MTO1, Mitochondrial tRNA translation optimization 1, Equus caballus [A0A9L0TCF0]

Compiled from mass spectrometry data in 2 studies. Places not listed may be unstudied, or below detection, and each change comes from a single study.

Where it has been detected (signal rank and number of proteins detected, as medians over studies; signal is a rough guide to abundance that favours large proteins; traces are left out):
- left ventricle: no. 2100 of 3600 (2 studies, 1300 to 3000)
- left atrium: no. 2200 of 3800 (2 studies, 1400 to 3000)
- right atrium: no. 2300 of 3900 (2 studies, 1400 to 3300)